C9, Complement C9 in Canis lupus

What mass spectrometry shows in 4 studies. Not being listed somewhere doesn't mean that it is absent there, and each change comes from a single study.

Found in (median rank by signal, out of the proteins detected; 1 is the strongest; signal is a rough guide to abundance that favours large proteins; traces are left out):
bone — no. 34 of 110 (1 study)
blood plasma — no. 89 of 220 (1 study)
cerebrospinal fluid — no. 200 of 1000 (1 study)

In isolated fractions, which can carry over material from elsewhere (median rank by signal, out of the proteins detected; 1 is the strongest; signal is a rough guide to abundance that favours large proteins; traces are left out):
blood serum, depleted of abundant proteins — no. 51 of 370 (1 study)
cerebrospinal fluid, SEC fraction 4 — no. 110 of 1100 (1 study)
cerebrospinal fluid, SEC fraction 5 — no. 120 of 1200 (1 study)
cerebrospinal fluid, extracellular vesicles — no. 160 of 1300 (1 study)
cerebrospinal fluid, depleted of abundant proteins — no. 180 of 1100 (1 study)